## Translocon Sec61/SecY plug domain-containing protein (5564972) in Aedes aegypti [Q17CM3]

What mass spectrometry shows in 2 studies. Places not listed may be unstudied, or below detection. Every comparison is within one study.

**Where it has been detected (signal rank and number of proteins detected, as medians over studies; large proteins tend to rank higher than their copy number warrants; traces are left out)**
midgut: #520 of 2900 (1 study)
testis (Aedes aegypti with Wolbachia pipientis): #730 of 2400 (1 study)
embryo (Aedes aegypti with Wolbachia pipientis): #620 of 1000 (1 study)